# fiu Catecholate siderophore receptor Fiu in Escherichia coli

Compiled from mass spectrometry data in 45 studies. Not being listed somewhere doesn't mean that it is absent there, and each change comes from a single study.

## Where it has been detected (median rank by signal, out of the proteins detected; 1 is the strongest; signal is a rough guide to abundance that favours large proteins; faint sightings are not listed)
- cultured cells (Escherichia coli with Escherichia virus T7) [rank 500 of 2700 (1 study)]
- cultured cells [rank 730 of 2000 (27 studies, middle half 480 to 1100)]
- biofilm [rank 760 of 2100 (2 studies, 420 to 1100)]
- cultured cells (Escherichia coli with Escherichia phage hildybeyeler) [rank 1300 of 2400 (1 study)]

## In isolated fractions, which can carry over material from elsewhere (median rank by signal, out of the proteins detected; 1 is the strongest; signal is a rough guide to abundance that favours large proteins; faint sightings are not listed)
- cultured cells, membrane vesicles, gradient fraction 10 [rank 62 of 1100 (1 study)]
- cultured cells, membrane vesicles [rank 77 of 1500 (1 study)]
- cultured cells, membrane vesicles, gradient fraction 8 [rank 99 of 2000 (1 study)]
- cultured cells, membrane vesicles, gradient fraction 11 [rank 150 of 1900 (1 study)]
- cultured cells, membranes [rank 140 of 1600 (2 studies, 25 to 260)]
- cultured cells, membrane vesicles, gradient fraction 7 [rank 170 of 2000 (1 study)]
- culture medium (Escherichia phage lambda with Escherichia coli) [rank 190 of 1500 (1 study)]
- cultured cells, protein aggregates [rank 240 of 2400 (1 study)]
- cultured cells, membrane vesicles, gradient fraction 6 [rank 240 of 2000 (1 study)]
- cultured cells, extracellular vesicles [rank 140 of 580 (1 study)]
- cultured cells, membrane vesicles, gradient fraction 5 [rank 410 of 2000 (1 study)]
- cultured cells, membrane vesicles, gradient fraction 4 [rank 540 of 2000 (1 study)]

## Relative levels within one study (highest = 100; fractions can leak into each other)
- fractions of cultured cells: membrane vesicles 100, membrane vesicles, gradient fraction 10 95, membrane vesicles, gradient fraction 8 93, membrane vesicles, gradient fraction 11 68, down to membrane vesicles, gradient fraction 2 8
- fractions of cultured cells: Tris/SDS-soluble fraction 100, Tris/Triton X-100-soluble fraction 10

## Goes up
- Escherichia coli W3110 Δrha cells carrying a rhamnose-inducible expression vector, grown in LB; periplasmic hGH production (OmpA signal peptide) vs empty vector: 1.8× (n=3)
- Escherichia coli K12 cells recovered from titanium discs after 24 h; nanopillar surface NW-850-5 vs smooth titanium control surface: 7.8× (n=3)
- uropathogenic Escherichia coli CFT073 cells grown in MOPS glucose minimal medium; fur ryhB double deletion vs wild type, aerobic growth: 420× (n=3)
- Escherichia coli K-12 MG1655 cells grown in MOPS glucose minimal medium; fur deletion vs wild type, anaerobic growth: 110× (n=3)
- Escherichia coli K-12 MG1655 cells grown in MOPS glucose minimal medium; fur ryhB double deletion vs wild type, anaerobic growth: 110× (n=3)
- Escherichia coli K-12 MG1655 cells grown in MOPS glucose minimal medium; fur deletion vs wild type, aerobic growth: 81× (n=3); this study has 2 more such comparisons
- Escherichia coli K-12 cells growing in LB; 90 min outgrowth vs stationary phase (0 min): 69× (n=2)
- OOPS interphase (protein-RNA adducts) from UV-cross-linked Escherichia coli K-12 DH5α cells grown in M9LB medium; early stationary phase vs exponential phase: 1.4× (n=3)
- Escherichia coli K-12 MG1655 cells grown in Gutnick minimal medium and nitrogen-starved for 24 h; hfq deletion vs wild type: 1.8× (n=3)
- Escherichia coli BW25113 cells grown anaerobically in LB with nitrate; 2,2'-dipyridyl (iron chelation) vs no chelator, in tusA deletion: quantified only in ΔtusA + dipyridyl (n=3)
- engineered formatotrophic Escherichia coli K4 strains carrying the mevalonate pathway plasmid; evolved K4Me1 vs K4e parental strain, during mevalonate production: 3.5× (n=4)
- engineered formatotrophic Escherichia coli K4 strains carrying the mevalonate pathway plasmid; evolved K4Me2 vs K4e parental strain, during mevalonate production: 4.2× (n=4)
- engineered formatotrophic Escherichia coli K4 strains; K4M* strain vs K4e parental strain: quantified only in K4M* (n=3)
- engineered formatotrophic Escherichia coli K4 strains; evolved K4Me2 vs K4e parental strain: quantified only in K4Me2 (n=3)
- human SNU-C5 colorectal cancer cells; EPEC-2 infection (2 h) vs uninfected: 7.5× (n=2)
- human SNU-C5 colorectal cancer cells; EPEC-1 TirAA infection (2 h) vs uninfected: 12× (n=2)

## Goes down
- Escherichia coli K-12 cells; editing-deficient IleRS vs wild-type IleRS, both with clpB deletion and valine added: 7.6× (n=4)
- Escherichia coli K-12 cells; editing-deficient IleRS vs wild-type IleRS, both with clpB deletion and norvaline added: 6.9× (n=4)
- Escherichia coli K-12 cells; valine added vs no addition, editing-deficient IleRS with clpB deletion: 5.5× (n=4)
- Escherichia coli K-12 cells; norvaline added vs no addition, editing-deficient IleRS with clpB deletion: 5.8× (n=4); this study has 2 more such comparisons
- Escherichia coli K-12 DH5α cells grown in M9LB medium; exponential phase vs lag phase: 2.2× (n=3)
- Escherichia coli K-12 DH5α cells grown in M9LB medium; early stationary phase vs exponential phase: 1.3× (n=3)
- OOPS interphase (protein-RNA adducts) from UV-cross-linked Escherichia coli K-12 DH5α cells grown in M9LB medium; exponential phase vs lag phase: 1.3× (n=3)
- Escherichia coli ATCC 25922 grown to early stationary phase in Mueller-Hinton broth; nitroxoline-resistant mutant M1 vs wild type: quantified only in wild type (n=4)
- Escherichia coli ATCC 25922 grown to early stationary phase in Mueller-Hinton broth; nitroxoline-resistant mutant M7 vs wild type: quantified only in wild type (n=4)
- Escherichia coli K-12 MG1655 cultures; lon E240K suppressor vs rnpA49 parent, both at 30 C: 2× (n=2)
- Escherichia coli K-12 MG1655 cultures; lon E240K suppressor vs rnpA49 parent, both at 40 C: 1.6× (n=2)
- Escherichia coli K-12 MG1655 cultures in minimal medium; 0.95 mM glyphosate from start (chronic) vs vehicle control: 1.6× (n=3)
- soluble fraction of E. coli delta metC cells grown in minimal medium to stationary phase; Resc4 expression vs natural metC expression: 12× (n=3)

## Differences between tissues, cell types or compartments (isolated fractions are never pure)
- Escherichia coli K-12 MG1655 cells grown in LB to early stationary phase; Tris/SDS-soluble fraction vs Tris-soluble fraction: quantified only in SDS-soluble (n=3)
- Escherichia coli cultured cells; outer membrane vesicles vs parent whole bacteria: 130× higher (n=3)